Title: Mus musculus Mcfd2 (Multiple coagulation factor deficiency protein 2 homolog)

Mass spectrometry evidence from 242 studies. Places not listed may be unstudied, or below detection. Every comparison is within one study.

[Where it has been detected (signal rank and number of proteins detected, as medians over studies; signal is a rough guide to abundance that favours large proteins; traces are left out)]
orthotopic ovarian tumor: no. 84 of 930 (1 study)
renal proximal tubule cells: no. 280 of 2000 (1 study)
astrocytes: no. 630 of 6200 (1 study)
hepatocytes: no. 640 of 5300 (2 studies, 43 to 1200)
calvarial osteoblasts: no. 710 of 4800 (1 study)
pancreas: no. 890 of 7000 (3 studies, 310 to 2000)
spinal cord stem cell cultures: no. 1100 of 7700 (1 study)
microglia: no. 1000 of 6300 (3 studies, 590 to 1600)
granulosa cells: no. 750 of 3200 (1 study)
peritoneal macrophages: no. 1100 of 6800 (1 study)
submandibular gland: no. 900 of 3900 (1 study)
pericytes: no. 1100 of 5000 (1 study)
pancreatic islets: no. 1400 of 7200 (4 studies, 540 to 4500)
primary hepatocytes: no. 1200 of 4900 (2 studies, 130 to 2200)
lung fibroblasts: no. 1400 of 7100 (1 study)
Hoxb8-derived macrophages: no. 1300 of 5100 (2 studies, 1200 to 1300)
MIN6 cells: no. 1600 of 8300 (1 study)
oocytes and preimplantation embryos: no. 1000 of 2600 (1 study)
liver: no. 1400 of 4800 (64 studies, middle half 930 to 2000)
C2C12 myoblasts: no. 860 of 1700 (1 study)
gonadal adipose tissue: no. 1700 of 6400 (1 study)
saliva: no. 1100 of 2700 (1 study)
Hoxb8 progenitor cells: no. 1500 of 4800 (1 study)
colon: no. 2000 of 8200 (4 studies, 1600 to 3700)
Hepa 1-6 cells: no. 1700 of 6100 (2 studies, 1200 to 2200)
prostate: no. 1300 of 3100 (2 studies, 1200 to 1400)
hematopoietic progenitor cells: no. 1900 of 6600 (1 study)
podocytes: no. 1800 of 5500 (2 studies, 1400 to 2100)
dentate gyrus granule cell layer: no. 1500 of 3700 (1 study)
brown adipose tissue: no. 1900 of 6000 (3 studies, 1500 to 2500)
gonadal white adipocytes: no. 2100 of 7600 (1 study)
brain endothelial cells: no. 1900 of 5500 (3 studies, 1500 to 1900)
colon epithelium (Mus musculus with Citrobacter rodentium): no. 2000 of 6300 (1 study)
macrophages: no. 1900 of 5500 (2 studies, 920 to 2800)
lacrimal gland: no. 970 of 1500 (1 study)
subcutaneous white adipose tissue: no. 2200 of 7100 (2 studies, 1300 to 3000)
hippocampal CA pyramidal cell layer: no. 1600 of 3800 (1 study)
sublingual gland: no. 1600 of 3900 (1 study)
large intestine: no. 2200 of 7300 (1 study)
pancreatic cancer cells: no. 2300 of 7100 (1 study)
cardiac endothelial cells: no. 1300 of 2100 (1 study)
splenic red pulp macrophages: no. 2300 of 6400 (1 study)
intestine: no. 2600 of 7800 (2 studies, 2300 to 2900)
pancreatic epithelial cells: no. 2200 of 5400 (1 study)
ileum: no. 2400 of 6100 (1 study)
kidney glomerulus: no. 2800 of 8800 (1 study)
BV-2 cells: no. 2400 of 6100 (4 studies, 1300 to 4000)
full-grown oocytes: no. 1800 of 3400 (1 study)
Paneth cells (Mus musculus with Salmonella enterica): no. 2200 of 4600 (1 study)
skeletal muscle: no. 2300 of 5200 (4 studies, 1800 to 3400)
muscle stem cells: no. 2500 of 5900 (2 studies, 1300 to 3700)
epididymal white adipose tissue: no. 2400 of 5500 (4 studies, 1700 to 3100)
cardiac outflow tract: no. 2600 of 6200 (1 study)
proximal colon: no. 2600 of 5900 (1 study)
embryonic fibroblasts: no. 2700 of 6400 (16 studies, middle half 1600 to 3100)
lung: no. 2800 of 7000 (9 studies, middle half 2400 to 4100)
Paneth cells: no. 2300 of 4600 (1 study)
lens: no. 1900 of 3200 (1 study)
AML cells: no. 2600 of 5600 (1 study)
heart left ventricle: no. 1900 of 2900 (1 study)
kidney: no. 2900 of 6600 (10 studies, middle half 2400 to 3500)
oocytes: no. 2000 of 2900 (2 studies, 1200 to 2700)
stomach: no. 3300 of 7700 (2 studies, 2300 to 4200)
primary myoblasts: no. 2400 of 4100 (1 study)
heart: no. 2600 of 4900 (7 studies, 1700 to 4100)
tenocytes: no. 3000 of 6200 (1 study)
ovary: no. 3200 of 6900 (2 studies, 2300 to 4000)
NIH-3T3 cells: no. 2900 of 5700 (3 studies, 1600 to 3200)
distal colon: no. 3000 of 6000 (1 study)
cortico-hippocampal neurons: no. 2400 of 3800 (1 study)
bEnd.3 cells: no. 2900 of 5600 (1 study)
embryonic stem cells: no. 2900 of 5200 (4 studies, 2600 to 3100)
testis: no. 3600 of 8400 (3 studies, 1400 to 6000)
bone marrow-derived macrophages: no. 3200 of 6300 (3 studies, 970 to 3800)
blastocyst: no. 2700 of 4200 (1 study)
fibroblasts: no. 3300 of 6400 (2 studies, 2200 to 4400)
small intestine: no. 3200 of 6000 (2 studies, 1800 to 4700)
aorta: no. 2700 of 4200 (2 studies, 2200 to 3200)
pluripotent stem cells: no. 3500 of 7000 (1 study)
Ba/F3 cells: no. 3100 of 5300 (2 studies, 2300 to 3800)
jejunum: no. 3700 of 7600 (2 studies, 2200 to 5300)
RAW264.7 cells: no. 3000 of 4900 (1 study)
diaphragm: no. 3400 of 6100 (1 study)
alveolar macrophages: no. 2800 of 4000 (1 study)
cecum: no. 2900 of 4200 (1 study)
sperm: no. 2900 of 4200 (1 study)
colon epithelial cells: no. 3400 of 5800 (4 studies, 2600 to 3800)
left ventricle: no. 3100 of 4800 (1 study)
cortical neurons: no. 3400 of 5500 (3 studies, 3000 to 4700)
MutuDC cells: no. 3700 of 6400 (1 study)
embryo head: no. 4000 of 7400 (1 study)
spleen: no. 4300 of 8300 (5 studies, 2700 to 5300)
kidney tubules: no. 3700 of 6100 (2 studies, 2900 to 4500)
retina: no. 3700 of 5800 (3 studies, 2000 to 3700)
mast cells: no. 3900 of 6600 (1 study)
left atrium: no. 3600 of 5500 (1 study)
neural retina: no. 3900 of 6200 (2 studies, 3600 to 4200)
hypothalamus: no. 4200 of 7100 (2 studies)
glomeruli: no. 5100 of 9700 (1 study)
T cells: no. 4600 of 7400 (1 study)
forebrain: no. 4600 of 7600 (1 study)
brain: no. 4600 of 7500 (4 studies, 2000 to 5600)
γδT17 cells: no. 4200 of 6100 (1 study)
blood progenitor cells: no. 5000 of 8300 (1 study)
CD8+ T cells: no. 4600 of 7100 (3 studies, 4600 to 4800)
dorsal root ganglion: no. 5000 of 7600 (2 studies, 3300 to 6700)
hepatoma cells: no. 5500 of 8600 (1 study)

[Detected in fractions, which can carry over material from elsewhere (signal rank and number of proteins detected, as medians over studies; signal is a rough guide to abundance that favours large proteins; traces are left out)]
liver, membranes: no. 150 of 1600 (1 study)
pancreas, peptide fraction (molecular weight cut-off filtrate): no. 89 of 510 (1 study)
liver, mitochondria: no. 580 of 2200 (1 study)
liver, cytoplasm: no. 1600 of 6600 (1 study)
bone marrow, membranes: no. 2500 of 8500 (1 study)

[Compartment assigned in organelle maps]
endoplasmic reticulum and golgi apparatus: E14TG2a cells

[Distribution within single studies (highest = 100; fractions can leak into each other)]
liver 100, kidney 36, skeletal muscle 23, subcutaneous white adipose tissue 21, down to spleen 3
septum 100, cerebellum 65, striatum 58, tectum 55, down to hippocampus 12

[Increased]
mouse 661W photoreceptor-derived cells | 50 uM H2O2 for 6 h vs untreated | 1.5-fold (n=3)
mouse 661W photoreceptor-derived cells | 50 uM H2O2 for 12 h vs untreated | 1.5-fold (n=3)
adipocyte-derived extracellular vesicles from epididymal white adipose tissue of male C57BL/6J mice, isolated by ultracentrifugation | obese vs lean mice, ultracentrifugation-isolated AdEVs | 1.7-fold (n=4)
aorta arch of adult male Ldlr-/- mice | high-fat diet vs normal chow diet | 1.5-fold (n=5)
primary B cells from mouse lymph nodes | activated vs naive | quantified only in Activated control (n=3)
splenic CD23+ B cells from mice, purified and stimulated in vitro | TLR9 ligand added vs none, in wild-type B cells stimulated with anti-IgM and anti-CD40 | 1.3-fold (n=4)
primary CD4+ T cells from mice transduced with an empty vector | CD3/CD28 activation for 24 h vs non-stimulated, empty vector | 1.6-fold (n=4)
primary CD4+ T cells from mice transduced with an empty vector | CD3/CD28 activation for 48 h vs non-stimulated, empty vector | 1.7-fold (n=4)
EpCAM+ colonic epithelial cells sorted from distal colon of C57BL/6 mice | wild-type C. rodentium-attached cells (6 dpi) vs uninfected | 1.3-fold (n=3)
EpCAM+ colonic epithelial cells sorted from distal colon of C57BL/6 mice | CRM12 C. rodentium-attached cells (6 dpi) vs uninfected | 1.5-fold (n=3)
mouse embryonic fibroblasts and early iPSC colonies during reprogramming with Yamanaka factors | CYLD-deficient vs wild-type, day 3 of reprogramming | 2.3-fold (n=3)
mouse embryonic fibroblasts and early iPSC colonies during reprogramming with Yamanaka factors | CYLD-deficient vs wild-type, day 4 of reprogramming | 1.8-fold (n=3)
Slc33a1 knockout KPK mouse lung cancer cells | Slc33a1 knockout with empty vector vs Slc33a1 cDNA add-back | 1.9-fold (n=3)
mitochondria isolated from liver of adult C3H/HeJ mice | DEN-induced tumor vs saline-treated liver | 2.6-fold (n=8)
mitochondria isolated from liver of adult C3H/HeJ mice | DEN-induced tumor vs nontumor tissue of DEN-treated mice | 2-fold (n=9)
peptidisc membrane protein library from liver of mice | high-fat diet with ethanol in drinking water vs untreated | 3.3-fold (n=3)
cytoplasmic fraction of livers from 3-month-old C57BL/6 mice | hepatocyte Atg7 knockout with p62 T352A vs control | 1.6-fold
lung tissue of mice | bleomycin vs saline, in Vcan heterozygous mice | 2.5-fold (n=3)
cultured primary mouse mast cells | IL-4 vs untreated | 1.6-fold (n=4)
cultured primary mouse mast cells | IgE and IL-4 vs untreated | 1.9-fold (n=4)
mouse NIH/3T3 fibroblasts | cycloheximide vs control | quantified only in Cycloheximide (n=4)
pancreatic islets of female mice | beta-cell Vps41 knockout vs floxed control | 2.2-fold (n=3)
right ventricle of mice | Pkp2 conditional knockout vs control | 1.9-fold (n=5)
subcutaneous white adipose tissue of male C57BL/6J mice | cold (5 °C) vs thermoneutral (30 °C), 3 weeks | 1.6-fold (n=5)
superior mesenteric artery of 14-week-old mice | smooth muscle-specific LRP1 knockout vs wild type | quantified only in LRP1 knockout (n=4)

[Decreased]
primary B cells from mouse lymph nodes | MYCi361 vs untreated, both activated | 4.8-fold (n=3)
primary CD4+ T cells from mice transduced with a Foxk1 vector vs primary CD4+ T cells from mice transduced with an empty vector | FOXK1 overexpression vs empty vector, both activated with CD3/CD28 for 48 h | 1.7-fold (n=4)
cecum of adult female C57BL/6J mice | germ-free vs conventional microbiota | quantified only in Conventional (n=7)
mouse embryonic fibroblasts and early iPSC colonies during reprogramming with Yamanaka factors | day 3 vs day 0 of reprogramming, wild-type | 1.7-fold (n=3)
whole lenses of postnatal day 1 C57BL/6J mice vs whole lenses of embryonic day 15.5 C57BL/6J mice | postnatal day 1 vs embryonic day 15.5, wild type | 1.3-fold (n=3)
whole lenses of postnatal day 30 C57BL/6J mice vs whole lenses of postnatal day 1 C57BL/6J mice | postnatal day 30 vs postnatal day 1, wild type | 1.8-fold (n=3)
quiescent primary lung fibroblasts from mice, grown to confluence in culture | 32 °C vs 37 °C, both in 350 mOsm/l medium | 1.4-fold (n=2)
pancreas of mice | cerulein-induced acute pancreatitis vs sham | 2.1-fold (n=6)
primary hepatocytes isolated from liver of adult male C57BL/6NTac mice and 2D-cultured vs liver of adult male C57BL/6NTac mice | 24 h 2D culture of primary hepatocytes vs whole liver | 2.2-fold (n=8)

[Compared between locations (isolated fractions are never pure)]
Mus musculus | brain capillary fraction vs whole brain lysate | 3.7-fold higher (n=4)
Mus musculus | isolated brain endothelial cells vs full brain tissue | quantified only in Brain endothelial cells (n=4)
Mus musculus | distal vs proximal colon epithelium | 1.7-fold lower (n=4)
Mus musculus membranes | lung vs liver | quantified only in Liver untreated (n=3)
Mus musculus | podocytes vs endothelial cells | 2.2-fold higher (n=5)

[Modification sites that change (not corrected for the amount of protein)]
S105 phosphorylation (Q8K5B2): mouse 3T3-L1 adipocytes differentiated in culture | dexamethasone vs untreated, both insulin-stimulated | 9.5-fold lower (n=4)
S105 phosphorylation (Q8K5B2): mouse 3T3-L1 adipocytes differentiated in culture | dexamethasone vs untreated, both unstimulated | 10-fold lower (n=4)